## Yersinia pestis ptsN (Nitrogen regulatory IIA protein)

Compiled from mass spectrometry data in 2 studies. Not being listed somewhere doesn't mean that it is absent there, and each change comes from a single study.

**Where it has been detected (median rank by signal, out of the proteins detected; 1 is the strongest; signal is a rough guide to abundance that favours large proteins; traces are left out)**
- flea proventriculus (Yersinia pestis with Xenopsylla cheopis)	#790 of 1300 (1 study)
- cultured cells	#1000 of 1600 (1 study)

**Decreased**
- Yersinia pestis KIM10+ grown in LB broth at 37 °C to mid-exponential phase; hdfR deletion vs wild type, grown at 37 °C: 1.7-fold (n=5)